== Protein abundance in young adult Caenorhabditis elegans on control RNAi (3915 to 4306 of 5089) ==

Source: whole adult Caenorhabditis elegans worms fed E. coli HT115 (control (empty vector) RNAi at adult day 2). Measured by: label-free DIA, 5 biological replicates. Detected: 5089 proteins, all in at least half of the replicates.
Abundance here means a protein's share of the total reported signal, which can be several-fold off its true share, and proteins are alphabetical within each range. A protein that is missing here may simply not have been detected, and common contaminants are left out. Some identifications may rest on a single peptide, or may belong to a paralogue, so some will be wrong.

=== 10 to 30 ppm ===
aap-1 (Phosphoinositide 3-kinase adapter subunit); adbp-1 (Adr-2-binding protein 1); afmd-1 (BD-FAE-like domain-containing protein); algn-8 (Dolichyl pyrophosphate Glc1Man9GlcNAc2 alpha-1,3-glucosyltransferase); apd-3 (AP-3 complex subunit delta); arp-11 (Actin-Related Proteins); asns-2 (Asparagine synthetase); atg-7 (AuTophaGy (Yeast Atg homolog)); atgp-2 (Amino acid Transporter GlycoProtein subunit); B0041.8 (Plus3 domain-containing protein); B0205.13 (NADH dehydrogenase [ubiquinone] 1 alpha subcomplex subunit 1); B0238.11 (HMG box domain-containing protein).
B0261.8 (Uncharacterized protein); B0280.13 (WH1 domain-containing protein); B0361.3 (Uncharacterized protein B0361.3); B0454.5 (Uncharacterized protein); bmy-1 (Boca/MESD chaperone for YWTD beta-propeller-EGF); brap-2 (BRCA1-associated protein homolog 2); btb-20 (BTB (Broad/complex/Tramtrack/Bric a brac) domain protein); C02F12.5 (BPTI/Kunitz inhibitor domain-containing protein C02F12.5); C02F5.14 (MBL fold metallo-hydrolase); C04F5.8 (tRNA (guanine(46)-N(7))-methyltransferase); C04G6.4 (Protein TIC); C05C8.7 (mannose-6-phosphate isomerase).
C08E8.4 (NADAR domain-containing protein); C10C5.5 (Aminoacylase-1); C11H1.9 (CRAL-TRIO domain-containing protein); C13B4.1 (DOMON domain-containing protein); C14B1.9 (Chondroitin proteoglycan 4 domain-containing protein); C17E4.6 (Vacuolar protein sorting-associated protein 72 homolog); C17F3.1 (Lipoprotein); C17H12.2 (Mab-21 domain-containing protein); C18B12.6 (Endoplasmic reticulum-Golgi intermediate compartment protein 2); C18C4.5 (GRIP domain-containing protein); C18E9.2 (Translocation protein SEC62); C24B5.4 (DUF1907 domain-containing protein).
C25A1.1 (FAM192A/Fyv6 N-terminal domain-containing protein); C25A11.2 (BTB domain-containing protein); C25H3.3 (Acyl-coenzyme A thioesterase 13); C27H6.9 (Mitochondrial genome maintenance exonuclease 1); C31H2.4 (Putative protein C31H2.4); C36C5.5 (T20D4.11-like domain-containing protein); C44B7.2 (RRM domain-containing protein); C44H4.4 (Chorein N-terminal domain-containing protein); C49A9.5 (Uncharacterized protein); C49H3.9 (C3HC-type domain-containing protein); C50F2.4 (DUF281 domain-containing protein); cdc-48.3 (ATPase family protein 2 homolog).
cdgs-1 (Phosphatidate cytidylyltransferase); cdk-7 (Cyclin-dependent kinase 7); cdr-7 (CaDmium Responsive); ced-6 (Cell death protein 6); cel-1 (mRNA-capping enzyme); CELE_D1086.1 (T20D4.11-like domain-containing protein); CELE_D2005.7 (NAM-associated domain-containing protein); CELE_D2045.9 (Glycosyltransferase 25 family member); CELE_F02E9.10 (WD_REPEATS_REGION domain-containing protein); CELE_F10E9.11 (rRNA-processing protein FYV7); CELE_F14B8.4 (Secreted protein); CELE_F19B10.10 (RING-type domain-containing protein).
CELE_F20G2.1 (DeHydrogenases, Short chain); CELE_F21C10.9 (N-acetyltransferase domain-containing protein); CELE_F22E5.1 (Uncharacterized protein); CELE_F26A3.1 (Lipid droplet-associated hydrolase); CELE_F28D9.4 (Transmembrane protein 242); CELE_F30A10.9 (PIN domain-containing protein); CELE_F32B6.3 (Pre-mRNA-splicing factor 18); CELE_F32D1.7 (Protein lilliputian); CELE_F32D8.4 (PIH1 N-terminal domain-containing protein); CELE_F35C11.5 (Phospholipase A2); CELE_F35G2.1 (Sulfhydryl oxidase); CELE_F36A2.2 (tRNA-dihydrouridine(16/17) synthase [NAD(P)(+)]).
CELE_F36A2.9 (SGNH_hydro domain-containing protein); CELE_F42A6.6 (Hikeshi-like domain-containing protein); CELE_F43G9.12 (GCF C-terminal domain-containing protein); CELE_F45F2.10 (ANK_REP_REGION domain-containing protein); CELE_F48A11.4 (FBA_2 domain-containing protein); CELE_F53F8.5 (SAM domain-containing protein); CELE_F54D10.5 (Uncharacterized protein); CELE_F54E12.2 (Transcription termination factor 2); CELE_F55A11.6 (GST C-terminal domain-containing protein); CELE_F55G11.2 (CUB-like domain-containing protein); CELE_F56A8.5 (F-box domain-containing protein); CELE_F58A6.1 (Delta(3,5)-Delta(2,4)-dienoyl-CoA isomerase, mitochondrial).
CELE_F58F9.3 (Restriction endonuclease); CELE_H06I04.6 (CX domain-containing protein); CELE_H28G03.1 (RRM domain-containing protein); CELE_H35B03.2 (Ribonuclease P protein subunit p30); CELE_H40L08.1 (UBX domain-containing protein); CELE_K01G5.9 (TASPase homolog); CELE_K05C4.7 (Armadillo repeat-containing protein 1); CELE_K07C5.3 (PARP-type domain-containing protein); CELE_K09C4.5 (Major facilitator superfamily (MFS) profile domain-containing protein); CELE_K11H12.4 (CUB_2 domain-containing protein); CELE_M01E11.2 (Beta-catenin-like protein 1 N-terminal domain-containing protein); CELE_R02C2.7 (DUF4440 domain-containing protein).
CELE_R05D11.9 (Sphingomyelin phosphodiesterase 4); CELE_R05H10.3 (Dot/Icm T4SS effector); CELE_R12C12.5 (Charged multivesicular body protein 4b); CELE_T01C3.2 (Transcription and mRNA export factor ENY2); CELE_T04A8.8 (Rad60/SUMO-like domain-containing protein); CELE_T09B4.5 (Uncharacterized protein); CELE_T10B10.3 (RUN domain-containing protein); CELE_T10H10.2 (Sulfhydryl oxidase); CELE_T13G4.4 (Hcy-binding domain-containing protein); CELE_T21C9.6 (Phosphoenolpyruvate synthase); CELE_T23F4.2 (Uncharacterized protein); CELE_T23G11.4 (Hepatocellular carcinoma-associated antigen 59).
CELE_T25G12.6 (VWFA domain-containing protein); CELE_T26C5.3 (Acetyl-coenzyme A transporter 1); CELE_W01G7.4 (Probable RNA polymerase II nuclear localization protein SLC7A6OS); CELE_W02D9.2 (Protein YIPF); CELE_W05F2.6 (RRM domain-containing protein); CELE_Y15E3A.4 (Major facilitator superfamily (MFS) profile domain-containing protein); CELE_Y32H12A.2 (THO complex subunit 5); CELE_Y37D8A.3 (Abnormal cell migration protein 18-like fibronectin type I domain-containing protein); CELE_Y39B6A.36 (General transcription factor IIF subunit 2); CELE_Y39B6A.5 (Secreted protein); CELE_Y45F3A.9 (rRNA methyltransferase 1, mitochondrial); CELE_Y48A6B.10 (Uncharacterized protein).
CELE_Y48E1B.3 (Geranylgeranyl transferase type-1 subunit beta); CELE_Y48G1C.12 (Anaphase-promoting complex subunit 10); CELE_Y50D4C.3 (Survival of motor neuron-related-splicing factor 30); CELE_Y51F10.10 (UBA domain-containing protein); CELE_Y57G11A.2 (Vitelline membrane outer layer protein 1); CELE_Y57G11A.4 (DOMON domain-containing protein); CELE_Y57G11C.9 (RRM domain-containing protein); CELE_Y57G7A.1 (Secreted protein); CELE_Y58A7A.3 (IBR domain-containing protein); CELE_Y61A9LA.11 (Transcellular chaperone signaling (X)cross tissue); CELE_Y65A5A.2 (Glycoprotein); CELE_Y65B4A.1 (17S U2 SnRNP complex component HTATSF1).
CELE_Y66A7A.7 (IMV envelope protein); CELE_Y66D12A.10 (MITD1 C-terminal phospholipase D-like domain-containing protein); CELE_Y66D12A.8 (STING ER exit protein); CELE_Y66H1A.5 (Saposin B-type domain-containing protein); CELE_Y6B3B.9 (C2H2-type domain-containing protein); CELE_Y71H2B.5 (Aminotran_5 domain-containing protein); CELE_Y76B12C.6 (TPR_REGION domain-containing protein); CELE_Y94H6A.7 (Low molecular weight phosphotyrosine protein phosphatase); CELE_ZC376.3 (Carboxylesterase type B domain-containing protein); CELE_ZC434.7 (Cytochrome c oxidase assembly factor 6 homolog); CELE_ZC8.6 (Phosphatidylinositol 4-kinase type 2); CELE_ZK1055.6 (Protein F37C4.5).
CELE_ZK1127.13 (Phage tail protein); CELE_ZK287.7 (RNA_ligase domain-containing protein); CELE_ZK742.4 (NADH:flavin oxidoreductase/NADH oxidase N-terminal domain-containing protein); CELE_ZK970.7 (SXP/RAL-2 family protein Ani s 5-like cation-binding domain-containing protein); chin-1 (CHImaeriN (Rac-GTPase-activating protein) homolog); chn-1 (C-term of Hsp70-iNteracting protein (CHIP family)); clec-190 (C-type LECtin); clec-209 (C-type LECtin); clh-5 (Chloride channel protein); clh-6 (Chloride channel protein); coa-7 (Cytochrome c oxidase assembly factor 7 homolog); cogc-2 (Conserved oligomeric Golgi complex subunit 2).
col-124 (COLlagen); col-149 (COLlagen); col-73 (COLlagen); cpg-4 (Chondroitin proteoglycan 4); cpsf-3 (Cleavage and Polyadenylation Specificity Factor); crn-4 (3'-5' exonuclease crn-4); cul-4 (Cullin-4); cyb-1 (G2/mitotic-specific cyclin-B1); cyk-3 (Ubiquitin carboxyl-terminal hydrolase cyk-3); cyp-13A2 (Putative cytochrome P450 CYP13A2); cyp-29a2 (CYtochrome P450 family); cyp-33a1 (CYtochrome P450 family).
cyp-35a2 (CYtochrome P450 family); D1044.1 (Uncharacterized kinase-like protein D1044.1); daf-15 (Raptor N-terminal CASPase-like domain-containing protein); dcaf-1 (DDB1- and CUL4-associated factor homolog 1); dct-6 (Protein dct-6); der-2 (Derlin-2); dhp-1 (Dihydropyrimidinase 1); dhs-15 (DeHydrogenases, Short chain); dnc-4 (DyNactin Complex component); dnj-14 (DNaJ domain (Prokaryotic heat shock protein)); dnj-28 (DNaJ domain (Prokaryotic heat shock protein)); dod-22 (Downstream Of DAF-16 (Regulated by DAF-16)).
dom-3 (Decapping nuclease dom-3); dro-1 (DR1 (One) transcription factor family); dsbn-1 (Dysbindin protein homolog); E02H1.5 (Uncharacterized protein E02H1.5); E02H1.6 (Adenylate kinase isoenzyme 6 homolog); egal-1 (Egalitarian protein homolog); egg-2 (LDL receptor repeat-containing protein egg-2); egl-3 (Neuroendocrine convertase 2); ego-1 (Enhancer of Glp-One (Glp-1)); endu-1 (Endoribonuclease endu-1); epg-6 (Ectopic P granules protein 6); exoc-7 (EXOCyst component).
F10B5.2 (Protein AAR2 homolog); F13B12.1 (IWS1-like protein); F13E9.13 (Uncharacterized protein F13E9.13, mitochondrial); F13H10.3 (Sodium-coupled neutral amino acid transporter 9 homolog); F25B5.6 (Putative folylpolyglutamate synthase); F40B5.2 (Putative metallophosphoesterase F40B5.2); F54D1.6 (Uncharacterized protein F54D1.6); F57B9.1 (Putative pyridoxamine 5'-phosphate oxidase); fkb-4 (Peptidyl-prolyl cis-trans isomerase); fld-1 (TLC domain-containing protein fld-1); flp-28 (FMRF-Like Peptide); fmo-5 (Dimethylaniline monooxygenase).
fre-1 (NADPH-dependent diflavin oxidoreductase 1); frh-1 (Frataxin, mitochondrial); gbh-1 (Probable gamma-butyrobetaine dioxygenase); gcn-2 (Eukaryotic translation initiation factor 2-alpha kinase gcn-2); gcy-28 (Receptor-type guanylate cyclase gcy-28); gei-17 (E3 SUMO-protein ligase gei-17); gei-4 (GEX Interacting protein); gex-2 (Cytoplasmic FMR1-interacting protein homolog); gex-3 (Membrane-associated protein gex-3); glh-3 (ATP-dependent RNA helicase glh-3); gly-9 (Probable N-acetylgalactosaminyltransferase 9); gob-1 (Trehalose-phosphatase).
golg-4 (GOLGi associated coiled-coil protein homolog); gpa-16 (Guanine nucleotide-binding protein alpha-16 subunit); grl-16 (GRound-Like (Grd related)); grld-1 (Glutamate Receptor Level Decreased); grp-1 (GTP exchange factor for ARFs 1); haf-4 (HAlF transporter (PGP related)); hda-2 (Putative histone deacetylase 2); hda-3 (Histone deacetylase); hda-5 (Histone DeAcetylase); hint-3 (HIstidiNe Triad nucleotide-binding protein); hira-1 (Protein HIRA); hmp-2 (Beta-catenin-like protein hmp-2).
hpl-2 (Chromobox protein homolog hpl-2); hpo-3 (Chitin synthase); hpo-5 (GPI transamidase component PIG-S); icp-1 (InCenP homolog); ifa-3 (Intermediate filament protein ifa-3); igdb-2 (Ig-like and fibronectin type-III domain-containing protein 2); iglr-2 (Immunoglobulin domain and leucine-rich repeat-containing protein 2); immp-2 (Inner Mitochondrial Membrane Protease); imp-1 (IntraMembrane Protease (IMPAS) family); ina-1 (Integrin alpha ina-1); inx-8 (Innexin-8); jmjc-1 (Bifunctional lysine-specific demethylase and histidyl-hydroxylase NO66).
K07E1.1 (Probable inactive acireductone dioxygenase 2); klc-1 (Kinesin Light Chain); klp-12 (Kinesin-like protein klp-12); kup-1 (Protein kup-1); kvs-5 (BTB domain-containing protein); lact-3 (Beta-LACTamase domain containing); lact-9 (Beta-LACTamase domain containing); lgg-3 (Ubiquitin-like protein atg-12); lid-1 (Abhydrolase domain-containing protein lid-1); lin-61 (Protein lin-61); lin-66 (GATA-type domain-containing protein); lpd-2 (LiPid Depleted).
lron-8 (ELRR (Extracellular Leucine-Rich Repeat) ONly); marc-6 (MARCH (Membrane-Associated Ring finger (C3HC4)) homolog); marg-1 (Pharyngeal MARGginal cell marker); mboa-3 (Lysophospholipid acyltransferase); mdf-1 (MAD (Yeast Mitosis arrest DeFicient) related); mdt-17 (Mediator of RNA polymerase II transcription subunit 17); mec-17 (Alpha-tubulin N-acetyltransferase 1); miro-1 (Mitochondrial Rho GTPase 1); mlcd-1 (MaLonyl CoA Decarboxylase); moc-6 (Molybdopterin synthase sulfur carrier subunit); mog-1 (Probable pre-mRNA-splicing factor ATP-dependent RNA helicase mog-1); mog-4 (Probable pre-mRNA-splicing factor ATP-dependent RNA helicase mog-4).
mrpl-10 (Mitochondrial Ribosomal Protein, Large); mrpl-51 (Large ribosomal subunit protein mL51); mrps-21 (Mitochondrial Ribosomal Protein, Small); mrt-1 (MoRTal germline); mtm-1 (Phosphatidylinositol-3,5-bisphosphate 3-phosphatase mtm-1); mtrf-1L (Probable peptide chain release factor 1, mitochondrial); nas-37 (Zinc metalloproteinase nas-37); ncam-1 (Immunoglobulin domain-containing protein F02G3.1); ncx-3 (Na/Ca eXchangers); ndx-2 (Putative nudix hydrolase 2); nep-2 (Neprilysin-2); nhx-2 (Na(+)/H(+) exchanger protein 2).
nkcc-1 (Na-K-Cl Cotransporter homolog); nol-6 (NucleOLar protein); nol-9 (Polynucleotide 5'-hydroxyl-kinase nol-9); npp-2 (Nuclear Pore complex Protein); nsun-4 (5-cytosine rRNA methyltransferase nsun-4); nuaf-1 (Probable complex I intermediate-associated protein 30, mitochondrial); nuaf-3 (NADH:Ubiquinone oxidoreductase Assembly Factor); orc-3 (ORC (Origin Recognition Complex) subunit); orc-4 (ORC (Origin Recognition Complex) subunit); otub-3 (OTUBain deubiquitylating protease homolog); pak-1 (Serine/threonine-protein kinase pak-1); pamn-1 (Probable peptidyl-glycine alpha-amidating monooxygenase pamn-1).
paqr-1 (Progestin and adipoQ receptor-like protein 1); parn-2 (PARN (Poly(A)-specific RiboNuclease) homolog); patr-1 (Protein PAT1 homolog 1); pbrm-1 (PolyBRoMo domain containing); pdxk-1 (Putative pyridoxal kinase); pes-7 (Patterned Expression Site); phf-10 (PHd Finger family); pid-1 (Protein pid-1); pix-1 (PIX (PAK (P21-activated kinase) Interacting eXchange factor) homolog); pkn-1 (Protein Kinase N (PKN) homolog); pld-1 (PhosphoLipase D); plk-2 (Serine/threonine-protein kinase plk-2).
pos-1 (RNA-binding protein pos-1); pot-2 (Protection of telomeres homolog 2); pqbp-1.1 (PQBP1 (Polyglutamine tract-binding neurodegeneration protein) homolog); psf-3 (PSF (Yeast Partner of Sld Five) conserved replication factor, GINS complex); ptr-24 (PaTched Related family); pvf-1 (PDGF/VEGF growth factor related); R04B3.2 (Putative N(4)-(beta-N-acetylglucosaminyl)-L-asparaginase); R10E11.5 (Uncharacterized protein R10E11.5); R166.3 (Uncharacterized protein R166.3); rad-51 (RAD51 short isoform); rbc-2 (RaBConnectin related); rde-8 (RNase NYN domain-containing protein).
rfp-1 (E3 ubiquitin-protein ligase bre-1); rha-1 (ATP-dependent RNA helicase A); ric-4 (Synaptosomal-associated protein); riok-3 (Serine/threonine-protein kinase RIO3); rle-1 (Regulation of longevity by E3 ubiquitin-protein ligase); rom-1 (Rhomboid-related protein 1); row-1 (Relative of Woc homolog); rpap-2 (Putative RNA polymerase II subunit B1 CTD phosphatase rpap-2); rpc-25 (RNA Polymerase, Class III (C)); rrf-1 (RNA-dependent RNA polymerase Family); rrp-8 (Ribosomal RNA-processing protein 8); rskn-1 (Putative ribosomal protein S6 kinase alpha-1).
scl-2 (SCP-Like extracellular protein); sec-10 (Exocyst complex component 5); sec-16A.1 (Protein transport protein sec-16A.1); sec-3 (Exocyst complex component 1); seld-1 (Probable selenide, water dikinase); set-26 (Histone-lysine N-methyltransferase set-26); sfxn-2 (Sideroflexin); sid-3 (Tyrosine-protein kinase sid-3); sir-2.2 (NAD-dependent protein deacylase sir-2.2); ska-3 (Spindle and Kinetochore-Associated protein homolog); smg-3 (Suppressor with Morphological effect on Genitalia); smg-8 (Nonsense-mediated mRNA decay factor SMG8).
smk-1 (SMEK (Dictyostelium Suppressor of MEK null) homolog); smz-1 (Sperm Meiosis PDZ domain containing proteins); soc-2 (Leucine-rich repeat protein soc-2); sod-4 (Extracellular superoxide dismutase [Cu-Zn]); spp-13 (SaPosin-like Protein family); spp-17 (SaPosin-like Protein family); sqv-1 (SQuashed Vulva); sqv-6 (Xylosyltransferase sqv-6); srf-3 (UDP-galactose/UDP-N-acetylglucosamine transporter srf-3); ssl-1 (Helicase ssl-1); ssp-31 (Sperm-specific class P protein 31); ssq-4 (Sperm-Specific family, class Q).
ssup-72 (RNA polymerase II subunit A C-terminal domain phosphatase ssup-72); strd-1 (STE20-related kinase adapter protein strd-1); syx-5 (Putative syntaxin-5); T05G5.5 (Uncharacterized protein T05G5.5); T28D9.4 (Uncharacterized protein T28D9.4); tag-120 (Transmembrane BAX inhibitor motif-containing protein 4); tag-262 (RNA-binding protein 42); tank-1 (Poly [ADP-ribose] polymerase tankyrase); tatn-1 (Tyrosine aminotransferase); tbcd-1 (Tubulin-specific chaperone D); thoc-1 (THO Complex (Transcription factor/nuclear export) subunit); thoc-2 (THO Complex (Transcription factor/nuclear export) subunit).
tpa-1 (Protein kinase C-like 1); tps-1 (Alpha,alpha-trehalose-phosphate synthase [UDP-forming] 1); trxr-2 (Probable glutathione reductase 2); try-1 (TRYpsin-like protease); try-8 (TRYpsin-like protease); tsp-1 (Tetraspanin-1); tsr-1 (Transporter of SR proteins); ttr-50 (TransThyretin-Related family domain); tut-1 (Cytoplasmic tRNA 2-thiolation protein 1); ubr-4 (UBR E3 ubiquitin ligase homolog); ugt-25 (UDP-glucuronosyltransferase); ugt-28 (UDP-GlucuronosylTransferase).
ugt-45 (UDP-GlucuronosylTransferase); ugt-49 (UDP-glucuronosyltransferase); ugt-60 (Putative UDP-glucuronosyltransferase ugt-60); ugt-64 (UDP-GlucuronosylTransferase); unc-23 (BAG domain-containing protein); unc-84 (Nuclear migration and anchoring protein unc-84); unc-94 (Tropomodulin); vps-16 (Vacuolar protein sorting-associated protein 16 homolog); vps-18 (Vacuolar protein sorting-associated protein 18 homolog); vps-33.1 (Vacuolar protein sorting-associated protein 33A); vrk-1 (Serine/threonine-protein kinase VRK1); wbp-11 (WW domain-binding protein wbp-11).
wht-2 (WHiTe (Drosophila) related ABC transporter); wht-7 (WHiTe (Drosophila) related ABC transporter); xpb-1 (XPB (Xeroderma Pigmentosum complementation group B) related); Y108G3AL.2 (Pre-mRNA-splicing factor 38); Y48A5A.1 (Protein SHQ1 homolog); Y66D12A.7 (Glutamyl-tRNA(Gln) amidotransferase subunit C, mitochondrial); Y92H12BL.5 (diphosphoinositol-polyphosphate diphosphatase); zmp-3 (Matrix metalloproteinase-C).